**Phosphosite changes in human skin-derived mast cells after 8 minutes of SCF (independent experiment) [1-346 of 693]**

In a separate experiment, mast cells cultured from human skin were stimulated with 10 ng/ml stem cell factor (SCF) for 8 minutes or treated with PBS. SCF binds and activates the KIT receptor tyrosine kinase, which starts MEK/ERK, PI3K/Akt and STAT5 signalling. Phosphopeptides were enriched by IMAC and measured by label-free mass spectrometry.

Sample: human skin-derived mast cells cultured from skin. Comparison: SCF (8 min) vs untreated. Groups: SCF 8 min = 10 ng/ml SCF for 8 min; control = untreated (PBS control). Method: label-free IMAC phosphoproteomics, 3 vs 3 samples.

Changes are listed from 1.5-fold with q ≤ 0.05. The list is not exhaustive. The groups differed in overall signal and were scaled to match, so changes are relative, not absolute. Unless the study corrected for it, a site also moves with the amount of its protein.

Of 3349 phosphorylation sites tested, 569 were higher and 124 lower in “SCF 8 min” than in “control”.

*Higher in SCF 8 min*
FCER1G T66 [P30273]: 55-fold, 2/2 agree; LCP1 S5 [P13796]: 43-fold, 3/3 agree; RPS6 S236 and/or S240 [P62753]: 40-fold, 3/3 agree; AHNAK S135 [Q09666]: 36-fold, 3/3 agree; STMN1 S25 [P16949]: 35-fold, 3/3 agree; AHNAK S5099 [Q09666]: 34-fold, 3/3 agree; RBM7 S136 [Q9Y580]: 27-fold, 3/3 agree; AHNAK S210 [Q09666]: 27-fold, 3/3 agree; NELFA T277 [Q9H3P2]: 27-fold, 3/3 agree; DENND4C S1225 [Q5VZ89]: 20-fold, 3/3 agree; VIM S7 [P08670]: 20-fold, 3/3 agree; KIT Y703 [P10721]: 19-fold, 3/3 agree; MAPRE1 S155 [Q15691]: 17-fold, 3/3 agree; RHEX Y141 [Q6ZWK4]: 16-fold, 3/3 agree; REPS1 S143 [Q96D71]: 16-fold, 3/3 agree; KIT S954 [P10721]: 16-fold, 3/3 agree; TRRAP S2077 [Q9Y4A5]: 14-fold, 3/3 agree; NUMA1 S1969 [Q14980]: 14-fold, 3/3 agree; NUP153 S516 [P49790]: 14-fold, 3/3 agree; AKAP12 S286 [Q02952]: 14-fold, 3/3 agree; AHNAK S5110 [Q09666]: 13-fold, 3/3 agree; NELFE S51 [P18615]: 13-fold, 2/2 agree; PPP1R9B S100 [Q96SB3]: 12-fold, 3/3 agree; CCDC88B S1475 [A6NC98]: 12-fold, 3/3 agree.
MTDH S298 [Q86UE4]: 12-fold, 3/3 agree; HMGN1 S7 [P05114]: 12-fold, 3/3 agree; C2orf49 S189 [Q9BVC5]: 12-fold, 3/3 agree; AHNAK S3426 [Q09666]: 12-fold, 3/3 agree; LMNA S423 [P02545]: 11-fold, 2/2 agree; VWA5A S673 [O00534]: 11-fold, 3/3 agree; CCRL2 S329 [O00421]: 11-fold, 2/2 agree; STAT5B Y699 [P51692]: 11-fold, 3/3 agree; HBS1L S127 [Q9Y450]: 11-fold, 3/3 agree; STX7 S129 [O15400]: 10-fold, 3/3 agree; PALLD S893 [Q8WX93]: 10-fold, 3/3 agree; TOM1 S160 [O60784]: 10-fold, 3/3 agree; C2orf49 S193 [Q9BVC5]: 10-fold, 3/3 agree; SAMSN1 S90 [Q9NSI8]: 9.9-fold, 3/3 agree; AHNAK S5830 [Q09666]: 9.9-fold, 3/3 agree; PALM2AKAP2 S979 [Q9Y2D5]: 9.8-fold, 3/3 agree; TRIM28 S473 [Q13263]: 9.6-fold, 3/3 agree; RCSD1 S108 [Q6JBY9]: 9.5-fold, 3/3 agree; ADGRE5 S831 [P48960]: 9.4-fold, 3/3 agree; SASH3 S38 [O75995]: 9.3-fold, 3/3 agree; WASHC2A T331 [Q641Q2]: 9-fold, 3/3 agree; KHDRBS1 S20 [Q07666]: 8.9-fold, 3/3 agree; ZNF22 S49 [P17026]: 8.8-fold, 3/3 agree; WIPF1 S340 [O43516]: 8.6-fold, 3/3 agree.
TASOR S344 [Q9UK61]: 8.5-fold, 3/3 agree; KIT S959 [P10721]: 8.4-fold, 3/3 agree; KRIT1 S276 [O00522]: 8.4-fold, 3/3 agree; KIT Y823 [P10721]: 8.2-fold, 3/3 agree; DYNC1LI1 S516 [Q9Y6G9]: 8.2-fold, 3/3 agree; FCER1G S69 [P30273]: 7.9-fold, 3/3 agree; SLC9A1 S703 [P19634]: 7.9-fold, 3/3 agree; AHNAK S511 [Q09666]: 7.8-fold, 3/3 agree; NFIL3 S353 [Q16649]: 7.7-fold, 2/2 agree; ADD3 T12 [Q9UEY8]: 7.4-fold, 3/3 agree; ARID1A S1184 [O14497]: 7.3-fold, 3/3 agree; CALM1 Y100 [P0DP23]: 7.2-fold, 3/3 agree; ARFIP1 S132 [P53367]: 7.1-fold, 3/3 agree; CEP170 S1160 [Q5SW79]: 7.1-fold, 3/3 agree; CRACR2A S473 [Q9BSW2]: 7.1-fold, 3/3 agree; NIBAN2 S696 [Q96TA1]: 7-fold, 3/3 agree; EPB41L1 S540 [Q9H4G0]: 7-fold, 3/3 agree; LAX1 S342 [Q8IWV1]: 6.9-fold, 3/3 agree; F11R S284 [Q9Y624]: 6.9-fold, 3/3 agree; ZC3H13 S25 [Q5T200]: 6.9-fold, 3/3 agree; RAB44 T403 [Q7Z6P3]: 6.9-fold, 3/3 agree; AP3D1 S658 [O14617]: 6.9-fold, 3/3 agree; PARVB S39 [Q9HBI1]: 6.8-fold, 3/3 agree; TNFRSF8 T445 [P28908]: 6.8-fold, 3/3 agree.
KANK2 S540 [Q63ZY3]: 6.7-fold, 3/3 agree; PPP1R18 S490 [Q6NYC8]: 6.6-fold, 3/3 agree; HDAC5 S661 [Q9UQL6]: 6.5-fold, 3/3 agree; IQGAP2 S16 [Q13576]: 6.4-fold, 3/3 agree; TVP23B T199 [Q9NYZ1]: 6.3-fold, 3/3 agree; ZC3HC1 S370 [Q86WB0]: 6.3-fold, 2/2 agree; AHNAK S5552 [Q09666]: 6.2-fold, 3/3 agree; CLN6 S31 [Q9NWW5]: 6.2-fold, 3/3 agree; INPP5D S971 [Q92835]: 6.2-fold, 3/3 agree; ERBIN S1179 [Q96RT1]: 6.2-fold, 3/3 agree; SGTA S305 [O43765]: 5.9-fold, 3/3 agree; ESYT1 S963 [Q9BSJ8]: 5.8-fold, 3/3 agree; AHNAK S5763 [Q09666]: 5.8-fold, 3/3 agree; RHEX S162 [Q6ZWK4]: 5.7-fold, 3/3 agree; HNRNPK S116 [P61978]: 5.7-fold, 3/3 agree; RPRD2 S1099 [Q5VT52]: 5.7-fold, 3/3 agree; SYTL2 S301 [Q9HCH5]: 5.7-fold, 3/3 agree; SF3B2 S343 [Q13435]: 5.6-fold, 2/2 agree; LSM14A S178 [Q8ND56]: 5.6-fold, 3/3 agree; AHNAK S5400 [Q09666]: 5.6-fold, 3/3 agree; ARHGEF6 S640 [Q15052]: 5.5-fold, 3/3 agree; PDCD4 S457 [Q53EL6]: 5.5-fold, 3/3 agree; NCBP1 S22 [Q09161]: 5.4-fold, 3/3 agree; PBXIP1 S43 [Q96AQ6]: 5.4-fold, 3/3 agree.
ATL1 S10 [Q8WXF7]: 5.4-fold, 3/3 agree; DOCK8 S446 [Q8NF50]: 5.4-fold, 3/3 agree; PROSER1 S613 [Q86XN7]: 5.4-fold, 2/2 agree; PRKAA1 S496 [Q13131]: 5.3-fold, 3/3 agree; ASAP1 S843 [Q9ULH1]: 5.3-fold, 3/3 agree; BOD1L1 S635 [Q8NFC6]: 5.2-fold, 3/3 agree; TP53BP1 S366 [Q12888]: 5.2-fold, 3/3 agree; LIMD1 S316 [Q9UGP4]: 5.1-fold, 2/2 agree; PRKAA1 T490 [Q13131]: 5.1-fold, 2/2 agree; LNPEP S80 [Q9UIQ6]: 5.1-fold, 2/2 agree; BIN2 S395 [Q9UBW5]: 5-fold, 3/3 agree; DOCK8 S451 [Q8NF50]: 5-fold, 3/3 agree; FHOD1 S498 [Q9Y613]: 5-fold, 3/3 agree; TOR1AIP1 S254 [Q5JTV8]: 5-fold, 3/3 agree; TBC1D4 S588 [O60343]: 4.9-fold, 3/3 agree; SEC22B S137 [O75396]: 4.9-fold, 3/3 agree; SRRM2 S2272 [Q9UQ35]: 4.9-fold, 3/3 agree; RAB44 S131 [Q7Z6P3]: 4.9-fold, 3/3 agree; DENND4C S1325 [Q5VZ89]: 4.8-fold, 3/3 agree.

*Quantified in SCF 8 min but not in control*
RPS6KA5 S376 [O75582]: 3/3 replicates; MAPK1 T185 [P28482]: 3/3 replicates; AHNAK S2397 [Q09666]: 3/3 replicates; AHNAK S4993 [Q09666]: 3/3 replicates; TRIM28 S489 [Q13263]: 3/3 replicates; TOM1 S462 [O60784]: 3/3 replicates; NEK9 T333 [Q8TD19]: 3/3 replicates; TACC1 S276 [O75410]: 3/3 replicates; RAPGEF2 S41 [H0Y8T6]: 3/3 replicates; ETV6 S284 [P41212]: 3/3 replicates; GTF2I S103 [P78347]: 3/3 replicates; MAPK3 T202 [P27361]: 3/3 replicates; NUP50 S221 [Q9UKX7]: 3/3 replicates; RTN4 S7 [Q9NQC3]: 3/3 replicates; GRAP2 Y45 [O75791]: 3/3 replicates; MLPH S191 [Q9BV36]: 3/3 replicates; UBASH3B Y19 [Q8TF42]: 3/3 replicates; CDC42EP4 S174 [Q9H3Q1]: 3/3 replicates; NUP153 S614 [P49790]: 3/3 replicates; ABI1 S222 [Q8IZP0]: 3/3 replicates.
RPS6KA5 S381 [O75582]: 3/3 replicates; INPPL1 Y986 [O15357]: 3/3 replicates; COBLL1 S917 [Q53SF7]: 3/3 replicates; CDKN2AIP S131 [Q9NXV6]: 3/3 replicates; DTNBP1 S11 [Q96EV8]: 3/3 replicates; VAMP3 S44 [Q15836]: 3/3 replicates; MAP2K2/MAP2K1 S226 [P36507]: 3/3 replicates; SNX5 S22 [Q9Y5X3]: 3/3 replicates; WDR44 S344 [Q5JSH3]: 3/3 replicates; RPS6 S235 [P62753]: 3/3 replicates; FKBP15 S346 [Q5T1M5]: 3/3 replicates; PCIF1 T150 [Q9H4Z3]: 3/3 replicates; PLIN3 S130 [O60664]: 3/3 replicates; PHF3 S680 [Q92576]: 3/3 replicates; PML S493 [P29590]: 3/3 replicates; AHNAK2 S4419 [Q8IVF2]: 3/3 replicates; VIM S25 [P08670]: 3/3 replicates; ALDH1A1 T337 [P00352]: 3/3 replicates; FAM114A2 S146 [Q9NRY5]: 3/3 replicates; ARFGEF1 S1079 [Q9Y6D6]: 3/3 replicates.
KIT Y900 [P10721]: 3/3 replicates; RAPGEF2 S1159 [Q9Y4G8]: 3/3 replicates; STK17B S12 [O94768]: 3/3 replicates; DR1 S105 [Q01658]: 3/3 replicates; NUMA1 T1812 [Q14980]: 3/3 replicates; TAB3 S506 [Q8N5C8]: 3/3 replicates; INPP5D Y1022 [Q92835]: 3/3 replicates; AHNAK2 S4185 [Q8IVF2]: 3/3 replicates; RSBN1 S547 [Q5VWQ0]: 3/3 replicates; MED24 S862 [O75448]: 3/3 replicates; LMBRD2 S685 [Q68DH5]: 3/3 replicates; WASHC2A S478 [Q641Q2]: 3/3 replicates; TMPO S310 [P42166]: 3/3 replicates; YTHDC1 S118 [Q96MU7]: 3/3 replicates; SRGAP3 S837 [O43295]: 3/3 replicates; RNPS1 S157 [Q15287]: 3/3 replicates; HPS4 S355 [Q9NQG7]: 3/3 replicates; TESPA1 S7 [A2RU30]: 3/3 replicates; MKI67 S3041 [P46013]: 3/3 replicates; SNTB2 S222 [Q13425]: 3/3 replicates.
LRMP S1084 [A0A1B0GU45]: 3/3 replicates; TNS1 S974 [Q9HBL0]: 3/3 replicates; AHNAK S5589 [Q09666]: 3/3 replicates; PI4K2A S9 [Q9BTU6]: 3/3 replicates; COBLL1 S344 [Q53SF7]: 3/3 replicates; IL16 S845 [Q14005]: 3/3 replicates; MBP S112 [P02686]: 3/3 replicates; SRRT S136 [Q9BXP5]: 3/3 replicates; PCM1 S93 [Q15154]: 3/3 replicates; PNN S66 [Q9H307]: 3/3 replicates; SNX2 S117 [O60749]: 3/3 replicates; PFKFB2 S466 [O60825]: 3/3 replicates; ARHGEF6 S124 [Q15052]: 3/3 replicates; LARP1 T649 [Q6PKG0]: 3/3 replicates; EMD S120 [P50402]: 3/3 replicates; SLMAP S148 [Q14BN4]: 3/3 replicates; UCK1 T251 [Q9HA47]: 3/3 replicates; ADAR T601 [P55265]: 3/3 replicates; INPPL1 S1003 [O15357]: 3/3 replicates; PIK3R1 S608 [P27986]: 3/3 replicates.
KIT Y570 [P10721]: 3/3 replicates; ABHD16A T32 [O95870]: 3/3 replicates; RIF1 S1542 [Q5UIP0]: 3/3 replicates; SAFB2 S31 [Q14151]: 3/3 replicates; AHNAK S3409 [Q09666]: 3/3 replicates; TRIOBP S1796 [Q9H2D6]: 3/3 replicates; BET1 S50 [O15155]: 3/3 replicates; LIN9 S309 [Q5TKA1]: 3/3 replicates; SLC9A1 S796 [P19634]: 3/3 replicates; INIP S50 [Q9NRY2]: 3/3 replicates; SHC1 Y427 [P29353]: 3/3 replicates; LRRFIP1 S766 [Q32MZ4]: 3/3 replicates; MYRIP S350 [Q8NFW9]: 3/3 replicates; FCHSD1 S425 [Q86WN1]: 3/3 replicates; ACIN1 S863 [Q9UKV3]: 3/3 replicates; PAK1 S223 [Q13153]: 3/3 replicates; SUB1 S50 [P53999]: 3/3 replicates; GTF2F1 T427 [P35269]: 3/3 replicates; GAB2 S425 [Q9UQC2]: 3/3 replicates; BIN2 S277 [Q9UBW5]: 3/3 replicates.
RELB S573 [Q01201]: 3/3 replicates; KIT Y609 [P10721]: 3/3 replicates; CCAR2 S124 [Q8N163]: 3/3 replicates; AHNAK2 S1710 [Q8IVF2]: 3/3 replicates; INPP5D Y915 [Q92835]: 3/3 replicates; BIN2 S280 [Q9UBW5]: 3/3 replicates; RCSD1 S105 [Q6JBY9]: 3/3 replicates; NEDD1 S411 [Q8NHV4]: 3/3 replicates; MTDH S494 [Q86UE4]: 3/3 replicates; MACF1 S1371 [H3BPE1]: 3/3 replicates; RAI1 T1068 [Q7Z5J4]: 3/3 replicates; GIGYF2 S30 [Q6Y7W6]: 3/3 replicates; MEF2D S121 [Q14814]: 3/3 replicates; SETX S2639 [Q7Z333]: 3/3 replicates; AKAP5 S81 [P24588]: 3/3 replicates; NUP107 T64 [P57740]: 3/3 replicates.

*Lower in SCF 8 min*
AHNAK S5739 [Q09666]: 200-fold, 3/3 agree; GCSAML S94 [Q5JQS6]: 31-fold, 2/2 agree; GTF2F1 S433 [P35269]: 22-fold, 3/3 agree; TMEM154 S134 [A0A087WZ54]: 15-fold, 3/3 agree; DOCK11 S306 [Q5JSL3]: 15-fold, 2/2 agree; SEPTIN2 S218 [Q15019]: 14-fold, 3/3 agree; HNRNPA1 S142 [P09651]: 14-fold, 3/3 agree; LYN S11 [P07948]: 13-fold, 3/3 agree; PDE3B T619 and/or T625 [Q13370]: 12-fold, 3/3 agree; ZYX S258 [Q15942]: 11-fold, 2/2 agree; PAG1 S229 [Q9NWQ8]: 10-fold, 3/3 agree; SCAF11 S776 [Q99590]: 7.1-fold, 2/2 agree; AHNAK S5749 [Q09666]: 7-fold, 3/3 agree; NPM1 S70 [P06748]: 6.9-fold, 2/2 agree; GTF3C1 S1068 [Q12789]: 6.9-fold, 2/2 agree; PNN S96 [Q9H307]: 6.6-fold, 3/3 agree.
RSL1D1 S427 [O76021]: 6.4-fold, 2/2 agree; GCSAML T35 [Q5JQS6]: 6.2-fold, 2/2 agree; SCAF8 S447 [Q9UPN6]: 5.9-fold, 3/3 agree; AHNAK T5824 [Q09666]: 5.7-fold, 3/3 agree; KIT S967 [P10721]: 5.5-fold, 2/2 agree; SET S7 [Q01105]: 5.2-fold, 3/3 agree; CD200R1 T327 [Q8TD46]: 4.9-fold, 2/2 agree; EVI2B S294 [P34910]: 4.8-fold, 3/3 agree; PATL1 S179 [Q86TB9]: 4.7-fold, 3/3 agree; FCHO2 S394 [Q0JRZ9]: 4.7-fold, 2/2 agree; BAIAP2 S454 [Q9UQB8]: 4.6-fold, 3/3 agree; SRRM2 S2694 [Q9UQ35]: 4.5-fold, 3/3 agree; TP53BP1 S525 [Q12888]: 4.5-fold, 2/2 agree; LASP1 T104 [Q14847]: 4.4-fold, 3/3 agree; ZEB2 T523 [A0A1B0GWI0]: 4.4-fold, 2/2 agree; PPP1R9B S192 [Q96SB3]: 4.4-fold, 2/2 agree.
SLC9A1 S605 [P19634]: 4.3-fold, 3/3 agree; MYCBP2 S2985 [O75592]: 4.3-fold, 3/3 agree; LRRC47 S518 [Q8N1G4]: 4.2-fold, 2/2 agree; DOCK10 S1257 [Q96BY6]: 3.9-fold, 3/3 agree; AHNAK S5851 [Q09666]: 3.8-fold, 3/3 agree; MYRIP S335 [Q8NFW9]: 3.7-fold, 2/2 agree; TSC22D4 S165 [Q9Y3Q8]: 3.7-fold, 2/2 agree; MTM1 S13 [Q13496]: 3.6-fold, 3/3 agree; ITSN2 S867 [A0A087WVF7]: 3.6-fold, 3/3 agree; MICAL3 S977 [Q7RTP6]: 3.6-fold, 3/3 agree; ZC3H13 S242 [Q5T200]: 3.6-fold, 2/2 agree; MRGBP S195 [Q9NV56]: 3.5-fold, 3/3 agree; MRGBP S191 [Q9NV56]: 3.5-fold, 3/3 agree; SIPA1 S67 [Q96FS4]: 3.5-fold, 3/3 agree; ARHGAP45 S23 [Q92619]: 3.4-fold, 3/3 agree; CHRDL1 S431 and/or S432 [Q9BU40]: 3.4-fold, 2/2 agree.
AGFG1 S181 [P52594]: 3.4-fold, 2/2 agree; TOP2B S1552 [Q02880]: 3.4-fold, 3/3 agree; TSC2 S1411 [P49815]: 3.4-fold, 3/3 agree; ZYX S267 [Q15942]: 3.3-fold, 2/2 agree; COBLL1 T284 [Q53SF7]: 3.3-fold, 2/2 agree; POGZ S1364 [Q7Z3K3]: 3.3-fold, 3/3 agree; SH2D3C S22 [Q8N5H7]: 3.2-fold, 3/3 agree; PLEKHO2 S439 [Q8TD55]: 3.2-fold, 2/2 agree; EPB41L1 S546 [Q9H4G0]: 3.2-fold, 3/3 agree; POU2F1 T276 [P14859]: 3.2-fold, 3/3 agree; RASGRP4 S183 [Q8TDF6]: 3.2-fold, 3/3 agree; EVL S369 [Q9UI08]: 3.1-fold, 3/3 agree; RAB44 S799 [Q7Z6P3]: 3.1-fold, 3/3 agree; RASAL3 S859 [Q86YV0]: 3.1-fold, 3/3 agree; RUNX1 S212 [Q01196]: 3.1-fold, 3/3 agree; METTL3 S50 [Q86U44]: 3.1-fold, 2/2 agree.
AAK1 S637 [Q2M2I8]: 3.1-fold, 3/3 agree; RAPGEF2 S1095 [Q9Y4G8]: 3.1-fold, 3/3 agree; LAT2 S86 [Q9GZY6]: 3-fold, 3/3 agree; CTR9 S970 [Q6PD62]: 3-fold, 3/3 agree; PLEKHO2 S390 [Q8TD55]: 3-fold, 3/3 agree; ZDHHC5 S529 [Q9C0B5]: 3-fold, 3/3 agree; P2RY14 T337 [Q15391]: 2.9-fold, 3/3 agree; OPTN S198 [Q96CV9]: 2.9-fold, 3/3 agree; YAF2 S6 [Q8IY57]: 2.9-fold, 3/3 agree; PHRF1 S867 [Q9P1Y6]: 2.9-fold, 3/3 agree; TBC1D10B S678 [Q4KMP7]: 2.9-fold, 3/3 agree; ATRX S594 [P46100]: 2.9-fold, 3/3 agree; ADD1 S586 [P35611]: 2.8-fold, 3/3 agree; TCOF1 S233 [Q13428]: 2.8-fold, 3/3 agree; AHNAK S5854 [Q09666]: 2.8-fold, 3/3 agree; SEC16A S314 [O15027]: 2.8-fold, 2/2 agree.
RPS6KA3 S369 [P51812]: 2.8-fold, 3/3 agree; SH3KBP1 S587 [Q96B97]: 2.7-fold, 3/3 agree; KMT2E S623 [Q8IZD2]: 2.7-fold, 2/2 agree; RRM2 S20 [P31350]: 2.7-fold, 3/3 agree; TNS1 S1418 [Q9HBL0]: 2.7-fold, 3/3 agree; YTHDC1 S146 and/or T148 [Q96MU7]: 2.7-fold, 3/3 agree; EXOC7 S250 [Q9UPT5]: 2.7-fold, 3/3 agree; PATL1 S177 [Q86TB9]: 2.7-fold, 2/2 agree; CLASRP S547 [Q8N2M8]: 2.7-fold, 3/3 agree; MEPCE T213 [Q7L2J0]: 2.6-fold, 3/3 agree; SRRM1 S597 [Q8IYB3]: 2.6-fold, 3/3 agree; MINK1 S763 [Q8N4C8]: 2.6-fold, 3/3 agree; CWC22 S165 [Q9HCG8]: 2.6-fold, 3/3 agree; ANP32B T244 [Q92688]: 2.6-fold, 3/3 agree; EPB41L4A S389 [Q9HCS5]: 2.6-fold, 3/3 agree; NUP98 S888 [P52948]: 2.5-fold, 3/3 agree.
PDHA1 S232 [P08559]: 2.5-fold, 3/3 agree; CCAR2 S569 [Q8N163]: 2.5-fold, 3/3 agree; NAV1 S142 [Q8NEY1]: 2.5-fold, 3/3 agree; WWP2 S211 [O00308]: 2.5-fold, 3/3 agree; CAMSAP1 S563 [Q5T5Y3]: 2.5-fold, 3/3 agree; STK10 S438 [O94804]: 2.5-fold, 3/3 agree; BASP1 T31 [P80723]: 2.4-fold, 2/2 agree; SRRM2 T848 [Q9UQ35]: 2.4-fold, 3/3 agree; SAFB2 S207 [Q14151]: 2.4-fold, 3/3 agree; SNRK S518 [Q9NRH2]: 2.3-fold, 3/3 agree; EVA1A S114 [Q9H8M9]: 2.3-fold, 3/3 agree; TRAM1 S365 [Q15629]: 2.3-fold, 3/3 agree; BAIAP2 T340 [Q9UQB8]: 2.3-fold, 3/3 agree; RICTOR S1385 [Q6R327]: 2.3-fold, 3/3 agree; PPP1R18 S133 [Q6NYC8]: 2.3-fold, 3/3 agree; RCSD1 S120 [Q6JBY9]: 2.2-fold, 3/3 agree.
EPB41L1 S704 [Q9H4G0]: 2.2-fold, 3/3 agree; DOCK10 S1318 [Q96BY6]: 2.2-fold, 3/3 agree; TMEM154 S119 [A0A087WZ54]: 2.2-fold, 3/3 agree.

KIT Y703 and S954 rise, and the activating sites of ERK1 (MAPK3 T202) and ERK2 (MAPK1 T185) and MSK1 (RPS6KA5 S376) were detected only after stimulation. Ribosomal protein S6 S236/S240, a downstream target of the S6 kinases, also increases strongly. Phosphorylation of T66 in the ITAM-bearing gamma chain of the IgE receptor (FCER1G) rises as well.